Proteome of untreated Phocaeicola vulgatus type strain in mGAM [1-327 of 1965]

Cultures of the gut commensal Phocaeicola vulgatus (formerly Bacteroides vulgatus), type strain, were grown anaerobically in mGAM medium to mid-exponential phase and left untreated. They served as the controls for a drug-exposure experiment, and whole-cell protein was quantified with isobaric tags.

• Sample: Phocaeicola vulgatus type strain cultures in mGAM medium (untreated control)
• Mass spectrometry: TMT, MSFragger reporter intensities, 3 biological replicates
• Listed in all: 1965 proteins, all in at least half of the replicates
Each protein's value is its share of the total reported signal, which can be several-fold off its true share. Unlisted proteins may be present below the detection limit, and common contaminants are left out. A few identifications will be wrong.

1. pckA – Phosphoenolpyruvate carboxykinase (ATP) [A6KZ07] [3.2%]
2. BVU_3585 – Glyceraldehyde-3-phosphate dehydrogenase [A6L684] [3%]
3. tuf – Elongation factor Tu [A6KYK9] [1.3%]
4. fusA – Elongation factor G [A6KYJ7] [1.1%]
5. BVU_0879 – Putative plasminogen binding protein [A6KYR0] [1.1%]
6. BVU_1240 – Fumarate reductase flavoprotein subunit [A6KZR6] [1.1%]
7. BVU_1671 – Fructose-bisphosphate aldolase [A6L0Y8] [1%]
8. BVU_3787 – Pyruvate-flavodoxin oxidoreductase [A6L6T4] [1%]
9. BVU_4065 – Major outer membrane protein OmpA [A6L7K3] [0.87%]
10. rpsD – Small ribosomal subunit protein uS4 [A6KYH1] [0.82%]
11. pnp – Polyribonucleotide nucleotidyltransferase [A6L0A5] [0.81%]
12. BVU_1381 – Glycoside hydrolase family 97, candidate alpha-glucosidase [A6L056] [0.81%]
13. rpoC – DNA-directed RNA polymerase subunit beta' [A6KYK2] [0.78%]
14. rpsB – Small ribosomal subunit protein uS2 [A6L0V1] [0.72%]
15. mdh – Malate dehydrogenase [A6KX14] [0.68%]
16. BVU_1286 – Putative cell surface protein [A6KZW2] [0.66%]
17. tsf – Elongation factor Ts [A6L0V2] [0.63%]
18. rpoB – DNA-directed RNA polymerase subunit beta [A6KYK3] [0.61%]
19. rplE – Large ribosomal subunit protein uL5 [A6KYI3] [0.58%]
20. rplF – Large ribosomal subunit protein uL6 [A6KYI0] [0.55%]
21. groEL – Chaperonin GroEL [A6KXA0] [0.55%]
22. BVU_2584 – 30S ribosomal protein S1 [A6L3H5] [0.55%]
23. BVU_1380 – Outer membrane protein, probably involved in nutrient binding [A6L055] [0.54%]
24. BVU_0410 – carbamoyl-phosphate synthase (glutamine-hydrolyzing) [A6KXG1] [0.54%]
25. rpsQ – 30S ribosomal protein S17 [A6KYI6] [0.52%]
26. kbl – 2-amino-3-ketobutyrate coenzyme A ligase [A6KZ11] [0.51%]
27. rplN – Large ribosomal subunit protein uL14 [A6KYI5] [0.49%]
28. BVU_3297 – Putative tetratricopeptide repeat family protein [A6L5G2] [0.47%]
29. rpsG – Small ribosomal subunit protein uS7 [A6KYJ8] [0.46%]
30. rpsL – Small ribosomal subunit protein uS12 [A6KYJ9] [0.45%]
31. pfp – Pyrophosphate--fructose 6-phosphate 1-phosphotransferase [A6L2N1] [0.45%]
32. BVU_2514 – GGGtGRT protein [A6L3A7] [0.45%]
33. rpsE – Small ribosomal subunit protein uS5 [A6KYH8] [0.43%]
34. rplD – Large ribosomal subunit protein uL4 [A6KYJ4] [0.43%]
35. BVU_2056 – Putative outer membrane protein, probably involved in nutrient binding [A6L207] [0.42%]
36. BVU_2325 – Galactokinase [A6L2S0] [0.42%]
37. rplL – Large ribosomal subunit protein bL12 [A6KYK4] [0.41%]
38. BVU_2560 – Peptidyl-prolyl cis-trans isomerase [A6L3F3] [0.41%]
39. BVU_0563 – Putative outer membrane protein, probably involved in nutrient binding [A6KXV7] [0.41%]
40. rplC – Large ribosomal subunit protein uL3 [A6KYJ5] [0.41%]
41. BVU_1241 – Fumarate reductase iron-sulfur cluster protein subunit [A6KZR7] [0.4%]
42. rpsI – Small ribosomal subunit protein uS9 [A6L0V0] [0.4%]
43. BVU_3559 – Glycosyltransferase family 35, candidate alpha-glucan phosphorylase [A6L663] [0.39%]
44. BVU_1278 – DUF4988 domain-containing protein [A6KZV4] [0.39%]
45. rpmE2 – Large ribosomal subunit protein bL31B [A6L0Y7] [0.39%]
46. rplT – Large ribosomal subunit protein bL20 [A6L7J5] [0.39%]
47. BVU_4064 – DUF3869 domain-containing protein [A6L7K2] [0.39%]
48. BVU_2515 – NifU homolog involved in Fe-S cluster formation [A6L3A8] [0.38%]
49. BVU_2563 – Tetratricopeptide repeat protein [A6L3F6] [0.38%]
50. rpsS – Small ribosomal subunit protein uS19 [A6KYJ1] [0.38%]
51. rplY – Large ribosomal subunit protein bL25 [A6L6X0] [0.37%]
52. rplK – Large ribosomal subunit protein uL11 [A6KYK7] [0.37%]
53. rplA – Large ribosomal subunit protein uL1 [A6KYK6] [0.36%]
54. guaB – Inosine-5'-monophosphate dehydrogenase [A6KXH9] [0.36%]
55. rplP – Large ribosomal subunit protein uL16 [A6KYI8] [0.36%]
56. BVU_0445 – FKBP-type peptidyl-prolyl cis-transisomerase [A6KXJ6] [0.35%]
57. BVU_0191 – ROK family transcriptional repressor, with glucokinase domain [A6KWV5] [0.35%]
58. purL – Phosphoribosylformylglycinamidine synthase [A6KWJ4] [0.35%]
59. rplB – Large ribosomal subunit protein uL2 [A6KYJ2] [0.34%]
60. nqrA – Na(+)-translocating NADH-quinone reductase subunit A [A6L599] [0.34%]
61. rpmD – Large ribosomal subunit protein uL30 [A6KYH7] [0.33%]
62. BVU_3804 – Putative phosphoglucomutase [A6L6V1] [0.33%]
63. rplM – 50S ribosomal protein L13 [A6L0U9] [0.33%]
64. rpsR – Small ribosomal subunit protein bS18 [A6KWD6] [0.33%]
65. BVU_3997 – carbamoyl-phosphate synthase (glutamine-hydrolyzing) [A6L7D6] [0.32%]
66. rplO – Large ribosomal subunit protein uL15 [A6KYH6] [0.32%]
67. nqrF – Na(+)-translocating NADH-quinone reductase subunit F [A6L5A4] [0.32%]
68. secA – Protein translocase subunit SecA [A6L3G1] [0.32%]
69. tpiA – Triosephosphate isomerase [A6KXL2] [0.32%]
70. BVU_2318 – Transketolase [A6L2R3] [0.32%]
71. thiC – Phosphomethylpyrimidine synthase [A6L647] [0.3%]
72. rplV – Large ribosomal subunit protein uL22 [A6KYJ0] [0.3%]
73. BVU_0571 – Putative outer membrane protein, probably involved in nutrient binding [A6KXW5] [0.3%]
74. dnaK – Chaperone protein DnaK [A6L2X7] [0.3%]
75. pgk – Phosphoglycerate kinase [A6L2F3] [0.29%]
76. infB – Translation initiation factor IF-2 [A6L030] [0.29%]
77. rplI – Large ribosomal subunit protein bL9 [A6KWD5] [0.28%]
78. rpsC – Small ribosomal subunit protein uS3 [A6KYI9] [0.28%]
79. rpmB – Large ribosomal subunit protein bL28 [A6L5E4] [0.28%]
80. BVU_0568 – Putative outer membrane protein, probably involved in nutrient binding [A6KXW2] [0.28%]
81. BVU_1859 – Fumarate hydratase class I [A6L1H0] [0.27%]
82. rpoA – DNA-directed RNA polymerase subunit alpha [A6KYH0] [0.27%]
83. gpmI – 2,3-bisphosphoglycerate-independent phosphoglycerate mutase [A6L050] [0.27%]
84. rplS – Large ribosomal subunit protein bL19 [A6KWR2] [0.27%]
85. BVU_4138 – Glycoside hydrolase family 20, candidate beta-N-acetylhexosaminidase [A6L7S6] [0.27%]
86. alaS – Alanine--tRNA ligase [A6L1L8] [0.27%]
87. rplX – Large ribosomal subunit protein uL24 [A6KYI4] [0.26%]
88. rpsH – Small ribosomal subunit protein uS8 [A6KYI1] [0.25%]
89. thrS – Threonine--tRNA ligase [A6L7J7] [0.25%]
90. rpsM – Small ribosomal subunit protein uS13 [A6KYH3] [0.24%]
91. BVU_1379 – Putative outer membrane protein, probably involved in nutrient binding [A6L054] [0.24%]
92. nagB – Glucosamine-6-phosphate deaminase [A6L7Q8] [0.23%]
93. BVU_0979 – 2-oxoglutarate synthase subunit korA [A6KZ10] [0.23%]
94. BVU_3358 – Pyruvate, phosphate dikinase [A6L5M0] [0.23%]
95. BVU_2014 – Transcriptional regulator [A6L1W7] [0.23%]
96. rpsJ – Small ribosomal subunit protein uS10 [A6KYJ6] [0.23%]
97. rplW – 50S ribosomal protein L23 [A6KYJ3] [0.23%]
98. lpxC – Multifunctional fusion protein [A6KWL4] [0.23%]
99. rpsP – Small ribosomal subunit protein bS16 [A6L3Y9] [0.23%]
100. rplQ – Large ribosomal subunit protein bL17 [A6KYG9] [0.22%]
101. BVU_0959 – Putative outer membrane protein, probably involved in nutrient binding [A6KYZ0] [0.22%]
102. purC – Phosphoribosylaminoimidazole-succinocarboxamide synthase [A6L3D6] [0.22%]
103. BVU_3710 – Putative outer membrane protein, probably involved in nutrient binding [A6L6K7] [0.22%]
104. BVU_1426 – Peptidyl-prolyl cis-trans isomerase [A6L0A0] [0.22%]
105. rplR – Large ribosomal subunit protein uL18 [A6KYH9] [0.22%]
106. purH – Bifunctional purine biosynthesis protein PurH [A6L1D3] [0.21%]
107. BVU_2880 – Formate acetyltransferase [A6L4A8] [0.21%]
108. bipA – 50S ribosomal subunit assembly factor BipA [A6KZ05] [0.21%]
109. BVU_0462 – Malate dehydrogenase [A6KXK8] [0.21%]
110. BVU_2491 – Propionyl-CoA carboxylase beta chain [A6L384] [0.21%]
111. rpsO – Small ribosomal subunit protein uS15 [A6KYS7] [0.2%]
112. BVU_3102 – Propionyl-CoA carboxylase beta chain [A6L4X2] [0.2%]
113. secF – Multifunctional fusion protein [A6KZ20] [0.2%]
114. BVU_1986 – Enoyl-[acyl-carrier-protein] reductase [A6L1U4] [0.2%]
115. BVU_1659 – Meso-diaminopimelate D-dehydrogenase [A6L0X6] [0.2%]
116. glyA – Serine hydroxymethyltransferase [A6L5K3] [0.2%]
117. BVU_1465 – Propionyl-CoA carboxylase beta chain [A6L0D8] [0.19%]
118. BVU_1050 – 3-oxoacyl-[acyl-carrier-protein] synthase 2 [A6KZ77] [0.19%]
119. BVU_0251 – Glutamate dehydrogenase [A6KX09] [0.19%]
120. asnS – Asparagine--tRNA ligase [A6L0U5] [0.19%]
121. guaA – GMP synthase [glutamine-hydrolyzing] [A6L686] [0.19%]
122. BVU_2749 – OmpA-related protein [A6L3Y5] [0.19%]
123. dpp7 – Dipeptidyl-peptidase 7 [A6L2J8] [0.19%]
124. BVU_2041 – Glycosyl hydrolase family 109 protein 5 [A6L1Z2] [0.19%]
125. rpmA – Large ribosomal subunit protein bL27 [A6L6D2] [0.19%]
126. BVU_1382 – Glycoside hydrolase family 13, candidate alpha-glycosidase [A6L057] [0.19%]
127. BVU_3638 – serine--tRNA ligase [A6L6D5] [0.19%]
128. gyrA – DNA gyrase subunit A [A6L5G3] [0.19%]
129. ileS – Isoleucine--tRNA ligase [A6L4T2] [0.18%]
130. BVU_0876 – Pyruvate kinase [A6KYQ7] [0.18%]
131. aspS – Aspartate--tRNA ligase [A6L585] [0.18%]
132. BVU_1838 – Smc-like chromosome partition protein [A6L1E9] [0.18%]
133. BVU_1663 – Glycoside hydrolase family 32, candidate levanase [A6L0Y0] [0.18%]
134. BVU_1923 – DUF349 domain-containing protein [A6L1N2] [0.18%]
135. BVU_2072 – Aminopeptidase [A6L223] [0.18%]
136. BVU_0373 – Nucleotidyltransferase [A6KXC8] [0.18%]
137. BVU_0572 – SusD/RagB family nutrient-binding outer membrane lipoprotein [A6KXW6] [0.18%]
138. BVU_0015 – Two-component system response regulator [A6KWD9] [0.18%]
139. BVU_2692 – Putative outer membrane protein, probably involved in nutrient binding [A6L3T0] [0.17%]
140. BVU_0046 – Phosphoglucomutase/phosphomannomutase [A6KWH0] [0.17%]
141. pyrG – CTP synthase [A6L5L5] [0.17%]
142. proS – Proline--tRNA ligase [A6L5I2] [0.17%]
143. BVU_3883 – UDP-glucose 4-epimerase [A6L722] [0.17%]
144. BVU_4117 – Probable N-acetylneuraminate lyase [A6L7Q5] [0.17%]
145. ettA – Energy-dependent translational throttle protein EttA [A6L3Y4] [0.17%]
146. BVU_3557 – Thiol:disulfide interchange protein [A6L661] [0.17%]
147. BVU_3285 – Magnesium chelatase, subunit I [A6L5F0] [0.17%]
148. BVU_2432 – Putative outer membrane protein, probably involved in nutrient binding [A6L327] [0.17%]
149. BVU_3588 – GMP synthase (glutamine-hydrolyzing) [A6L687] [0.17%]
150. BVU_1665 – Fructokinase [A6L0Y2] [0.16%]
151. tpx – Thiol peroxidase [A6L783] [0.16%]
152. pheT – Phenylalanine--tRNA ligase beta subunit [A6L5X8] [0.16%]
153. valS – Valine--tRNA ligase [A6L3G7] [0.16%]
154. BVU_0245 – NADP-dependent malate dehydrogenase [A6KX03] [0.16%]
155. rnfC – Ion-translocating oxidoreductase complex subunit C [A6L728] [0.16%]
156. rplU – Large ribosomal subunit protein bL21 [A6L6D1] [0.16%]
157. BVU_0523 – phosphate acetyltransferase [A6KXR9] [0.16%]
158. BVU_3104 – Biotin carboxylase [A6L4X4] [0.16%]
159. BVU_4102 – DNA-binding protein HU [A6L7P0] [0.16%]
160. ackA – Acetate kinase [A6KXS0] [0.16%]
161. purA – Adenylosuccinate synthetase [A6L1X1] [0.16%]
162. fabH – Beta-ketoacyl-[acyl-carrier-protein] synthase III [A6KXK3] [0.16%]
163. gyrB – DNA gyrase subunit B [A6L063] [0.16%]
164. BVU_0815 – 50S ribosomal protein L10 [A6KYK5] [0.16%]
165. BVU_1942 – Putative biopolymer transport protein [A6L1Q0] [0.16%]
166. BVU_0328 – Acyl-CoA dehydrogenase [A6KX84] [0.15%]
167. rpsU – Small ribosomal subunit protein bS21 [A6KYL2] [0.15%]
168. BVU_1187 – Possible uroporphyrinogen-III synthase [A6KZL4] [0.15%]
169. BVU_0003 – Vitamin B12-dependent ribonucleotide reductase [A6KWC7] [0.15%]
170. BVU_3899 – Transglutaminase-like domain-containing protein [A6L738] [0.15%]
171. rpsF – Small ribosomal subunit protein bS6 [A6KWD7] [0.15%]
172. rny – Ribonuclease Y [A6L227] [0.14%]
173. BVU_3629 – Putative zinc protease [A6L6C6] [0.14%]
174. metG – Methionine--tRNA ligase [A6KYR3] [0.14%]
175. BVU_1654 – Anaerobic ribonucleoside-triphosphate reductase [A6L0X1] [0.14%]
176. glyQS – Glycine--tRNA ligase [A6KWX1] [0.14%]
177. atpA – V-type ATP synthase alpha chain [A6L669] [0.14%]
178. lysS – Lysine--tRNA ligase [A6L7P5] [0.14%]
179. rho – Transcription termination factor Rho [A6L4F8] [0.14%]
180. gltX – Glutamate--tRNA ligase [A6L0E8] [0.14%]
181. BVU_3092 – Putative TonB-dependent outer membrane protein [A6L4W2] [0.14%]
182. BVU_3579 – Glutamine synthetase [A6L678] [0.14%]
183. BVU_0442 – DNA helicase [A6KXJ3] [0.14%]
184. BVU_1387 – 4-alpha-glucanotransferase [A6L062] [0.14%]
185. BVU_0870 – Putative outer membrane protein OmpH [A6KYQ1] [0.14%]
186. BVU_1384 – DUF4988 domain-containing protein [A6L059] [0.14%]
187. BVU_0246 – Glutamate dehydrogenase [A6KX04] [0.13%]
188. rpsK – Small ribosomal subunit protein uS11 [A6KYH2] [0.13%]
189. asd – Aspartate-semialdehyde dehydrogenase [A6KWW9] [0.13%]
190. gmd – GDP-mannose 4,6-dehydratase [A6L785] [0.13%]
191. thiG – Thiazole synthase [A6L646] [0.13%]
192. topA – DNA topoisomerase 1 [A6L010] [0.13%]
193. ffh – Signal recognition particle protein [A6L2G1] [0.13%]
194. BVU_0298 – dTDP-glucose 4,6-dehydratase [A6KX54] [0.13%]
195. BVU_0017 – Tetracycline resistance protein TetQ [A6KWE1] [0.13%]
196. BVU_1378 – SusE outer membrane protein domain-containing protein [A6L053] [0.13%]
197. BVU_0244 – AcrA/AcrE family multidrug resistance protein [A6KX02] [0.13%]
198. nqrC – Na(+)-translocating NADH-quinone reductase subunit C [A6L5A1] [0.13%]
199. nusA – Transcription termination/antitermination protein NusA [A6L029] [0.13%]
200. BVU_1662 – 2,6-beta-D-fructofuranosidase [A6L0X9] [0.13%]
201. efp – Elongation factor P [A6KXS5] [0.13%]
202. BVU_3107 – Heme-binding protein FetB, putative cobalt chelatase [A6L4X7] [0.13%]
203. BVU_0024 – Lipoprotein [A6KWE8] [0.13%]
204. BVU_1427 – Peptidyl-prolyl cis-trans isomerase [A6L0A1] [0.12%]
205. BVU_0561 – Putative outer membrane protein, probably involved in nutrient binding [A6KXV5] [0.12%]
206. BVU_1463 – Biotin carboxylase [A6L0D6] [0.12%]
207. BVU_3300 – Chaperone protein [A6L5G5] [0.12%]
208. BVU_0092 – phosphoribosylformylglycinamidine cyclo-ligase [A6KWK8] [0.12%]
209. BVU_1347 – DUF4988 domain-containing protein [A6L022] [0.12%]
210. BVU_2379 – Saccharopine dehydrogenase family protein [A6L2X4] [0.12%]
211. lon – Lon protease [A6L531] [0.12%]
212. BVU_0249 – DUF4925 domain-containing protein [A6KX07] [0.12%]
213. BVU_0997 – beta-galactosidase [A6KZ26] [0.12%]
214. BVU_1627 – Pseudouridine synthase [A6L0U4] [0.12%]
215. BVU_2558 – Acetohydroxy-acid isomeroreductase [A6L3F1] [0.12%]
216. BVU_4121 – Putative glucosamine-6-phosphate deaminase [A6L7Q9] [0.12%]
217. rpmG – Large ribosomal subunit protein bL33 [A6L5E5] [0.11%]
218. BVU_2608 – Myo-inositol-1-phosphate synthase [A6L3J9] [0.11%]
219. BVU_0310 – Methylmalonyl-CoA mutase large subunit [A6KX66] [0.11%]
220. BVU_2033 – Putative endothelin-converting enzyme [A6L1Y4] [0.11%]
221. BVU_3166 – 8-amino-7-oxononanoate synthase [A6L534] [0.11%]
222. BVU_0612 – Glycosidase [A6KY06] [0.11%]
223. BVU_2897 – Glycosyltransferase family 5 [A6L4C2] [0.11%]
224. BVU_3952 – Polysialic acid transport protein kpsD [A6L791] [0.11%]
225. BVU_2367 – Putative rubrerythrin [A6L2W2] [0.11%]
226. BVU_2073 – Xaa-Pro aminopeptidase [A6L224] [0.11%]
227. BVU_0619 – Putative outer membrane protein, probably involved in nutrient binding [A6KY13] [0.11%]
228. BVU_2737 – Serine protease [A6L3X3] [0.11%]
229. fucI – L-fucose isomerase [A6L048] [0.11%]
230. tyrS – Tyrosine--tRNA ligase [A6KZL8] [0.11%]
231. BVU_3242 – D-3-phosphoglycerate dehydrogenase [A6L5A7] [0.11%]
232. BVU_2762 – DUF4301 domain-containing protein [A6L3Z8] [0.11%]
233. BVU_0144 – Aminotransferase [A6KWQ8] [0.11%]
234. BVU_2550 – Putative outer membrane protein, probably involved in nutrient binding [A6L3E3] [0.11%]
235. BVU_2552 – Peptidyl-prolyl cis-trans isomerase [A6L3E5] [0.11%]
236. BVU_2372 – Aminoacyl-histidine dipeptidase [A6L2W7] [0.1%]
237. BVU_0408 – tryptophan--tRNA ligase [A6KXF9] [0.1%]
238. BVU_0384 – 3-oxoacyl-[acyl-carrier-protein] reductase [A6KXD9] [0.1%]
239. BVU_0562 – SusD/RagB family nutrient-binding outer membrane lipoprotein [A6KXV6] [0.1%]
240. yidC – Membrane protein insertase YidC [A6L5L6] [0.1%]
241. purT – Formate-dependent phosphoribosylglycinamide formyltransferase [A6L404] [0.1%]
242. BVU_4067 – SPOR domain-containing protein [A6L7K5] [0.1%]
243. BVU_1991 – Dipeptidyl peptidase IV [A6L1U9] [0.1%]
244. BVU_2188 – Lipoprotein [A6L2D5] [0.1%]
245. BVU_4118 – Renin-binding protein-related protein [A6L7Q6] [0.1%]
246. pyrE – Orotate phosphoribosyltransferase [A6KYP1] [0.1%]
247. pgi – Glucose-6-phosphate isomerase [A6L7P7] [0.1%]
248. BVU_2693 – Putative outer membrane protein, probably involved in nutrient binding [A6L3T1] [0.1%]
249. BVU_0535 – Glycoside hydrolase family 29, candidate alpha-L-fucosidase [A6KXT1] [0.1%]
250. BVU_0982 – NAD dependent nucleotide-diphosphate-sugar epimerase [A6KZ12] [0.099%]
251. BVU_2331 – ABC transporter ATP-binding protein [A6L2S6] [0.099%]
252. greA – Transcription elongation factor GreA [A6L0A7] [0.099%]
253. BVU_2431 – Putative outer membrane protein, probably involved in nutrient binding [A6L326] [0.099%]
254. BVU_4134 – Glycoside hydrolase family 2, candidate beta-galactosidase [A6L7S2] [0.098%]
255. BVU_3551 – ribose-phosphate diphosphokinase [A6L655] [0.098%]
256. BVU_2889 – Tetratricopeptide repeat family protein [A6L4B4] [0.097%]
257. BVU_3539 – Superoxide dismutase [A6L643] [0.097%]
258. nuoC – NADH-quinone oxidoreductase subunit C/D [A6L169] [0.097%]
259. BVU_2375 – nicotinate-nucleotide diphosphorylase (carboxylating) [A6L2X0] [0.097%]
260. BVU_1192 – Tricorn protease homolog [A6KZL9] [0.097%]
261. BVU_2776 – Glycoside hydrolase family 57, candidate alpha-glycosidase [A6L412] [0.097%]
262. BVU_4052 – Glycoside hydrolase family 29 [A6L7J0] [0.095%]
263. BVU_4124 – Putative lipoprotein [A6L7R2] [0.095%]
264. BVU_1945 – Biopolymer transporter ExbD [A6L1Q3] [0.094%]
265. pepT – Peptidase T [A6L6X6] [0.094%]
266. BVU_2244 – ornithine aminotransferase [A6L2J0] [0.094%]
267. BVU_4051 – Family 10 glycosylhydrolase [A6L7I9] [0.093%]
268. cysS – Cysteine--tRNA ligase [A6KZ38] [0.093%]
269. BVU_0607 – Beta-galactosidase [A6KY01] [0.092%]
270. BVU_3821 – Putative N utilization substance protein [A6L6W8] [0.091%]
271. BVU_1293 – ATP-dependent RNA helicase [A6KZW9] [0.091%]
272. BVU_1906 – Uncharacterized protein [A6L1L6] [0.09%]
273. BVU_3628 – Thioredoxin reductase [A6L6C5] [0.09%]
274. BVU_3322 – 1,4-alpha-glucan branching enzyme [A6L5I4] [0.09%]
275. BVU_2305 – Conserved hypothetical exported protein [A6L2Q0] [0.09%]
276. frr – Ribosome-recycling factor [A6L1H8] [0.09%]
277. purD – Phosphoribosylamine--glycine ligase [A6KZC2] [0.089%]
278. BVU_3108 – TonB-dependent receptor [A6L4X8] [0.089%]
279. BVU_1938 – Protein TonB [A6L1P7] [0.088%]
280. BVU_2549 – Thiol-disulfide isomerase and thioredoxin [A6L3E2] [0.088%]
281. miaB – tRNA-2-methylthio-N(6)-dimethylallyladenosine synthase [A6KZJ2] [0.088%]
282. hisS – Histidine--tRNA ligase [A6KXA6] [0.087%]
283. BVU_4143 – Glycoside hydrolase family 33, candidate sialidase [A6L7T1] [0.087%]
284. BVU_3941 – glutamine--tRNA ligase [A6L780] [0.086%]
285. BVU_3856 – Aspartokinase [A6L6Z5] [0.086%]
286. BVU_3315 – C4-type zinc ribbon domain-containing protein [A6L5H7] [0.086%]
287. BVU_0960 – Putative outer membrane protein, probably involved in nutrient binding [A6KYZ1] [0.086%]
288. recA – Protein RecA [A6L2X2] [0.086%]
289. adk – Adenylate kinase [A6L0Z9] [0.084%]
290. BVU_0269 – branched-chain-amino-acid transaminase [A6KX25] [0.084%]
291. BVU_0105 – Glycosyl hydrolase family 109 protein 4 [A6KWM1] [0.083%]
292. BVU_1841 – Putative outer membrane protein, probably involved in nutrient binding [A6L1F2] [0.083%]
293. BVU_3817 – DUF5606 domain-containing protein [A6L6W4] [0.083%]
294. pfkA – ATP-dependent 6-phosphofructokinase [A6L1P4] [0.082%]
295. rnr – Ribonuclease R [A6KZB8] [0.081%]
296. acpP – Acyl carrier protein [A6KZ78] [0.081%]
297. leuS – Leucine--tRNA ligase [A6KZH6] [0.081%]
298. BVU_3291 – Protein BatD [A6L5F6] [0.08%]
299. clpX – ATP-dependent Clp protease ATP-binding subunit ClpX [A6KXJ4] [0.08%]
300. ligA – DNA ligase [A6L5G8] [0.08%]
301. BVU_0569 – SusD/RagB family nutrient-binding outer membrane lipoprotein [A6KXW3] [0.08%]
302. BVU_0592 – argininosuccinate synthase [A6KXY6] [0.079%]
303. BVU_1094 – Dipeptidyl peptidase IV [A6KZC1] [0.079%]
304. BVU_3640 – Putative NADPH-dependent glutamate synthase [A6L6D7] [0.079%]
305. infC – Translation initiation factor IF-3 [A6L7J6] [0.078%]
306. BVU_3564 – V-type ATP synthase subunit B [A6L668] [0.078%]
307. BVU_2619 – Uncharacterized protein [A6L3K8] [0.077%]
308. BVU_2381 – DUF306 domain-containing protein [A6L2X6] [0.077%]
309. BVU_4126 – Putative outer membrane protein [A6L7R4] [0.077%]
310. BVU_1703 – Mannose-6-phosphate isomerase [A6L115] [0.077%]
311. BVU_3469 – Probable transcriptional regulatory protein BVU_3469 [A6L5X9] [0.077%]
312. argS – Arginine--tRNA ligase [A6KZA8] [0.077%]
313. metK – S-adenosylmethionine synthase [A6KZL1] [0.076%]
314. BVU_0082 – Putative secreted protein [A6KWJ8] [0.076%]
315. eno – Enolase [A6L3M9] [0.076%]
316. BVU_2750 – TonB-dependent receptor plug domain-containing protein [A6L3Y6] [0.076%]
317. atpD – ATP synthase subunit beta [A6L4L7] [0.075%]
318. prfB – Peptide chain release factor 2 [A6L0F8] [0.074%]
319. BVU_1329 – Transcriptional regulator [A6L004] [0.074%]
320. BVU_1693 – Bifunctional purine biosynthesis protein, putative 5-aminoimidazole-4-carboxamide ribonucleotide transformylase/IMP cyclohydrolase [A6L110] [0.074%]
321. BVU_0309 – methylmalonyl-CoA mutase [A6KX65] [0.073%]
322. BVU_2486 – Putative short-chain dehydrogenase [A6L379] [0.072%]
323. ispG – 4-hydroxy-3-methylbut-2-en-1-yl diphosphate synthase (flavodoxin) [A6L089] [0.072%]
324. BVU_2285 – Uncharacterized protein [A6L2N0] [0.072%]
325. uxaC – Uronate isomerase [A6L4U4] [0.072%]
326. BVU_2061 – Putative phospho-2-dehydro-3-deoxyheptonate aldolase [A6L212] [0.071%]
327. BVU_3034 – Glycoside hydrolase family 13, candidate pullulanase [A6L4Q7] [0.071%]

Glycolytic and fermentative enzymes such as phosphoenolpyruvate carboxykinase, glyceraldehyde-3-phosphate dehydrogenase and fumarate reductase lead the list, along with translation factors and ribosomal proteins. Several outer membrane nutrient-binding proteins of the Sus type also rank high, which is typical of Bacteroidales.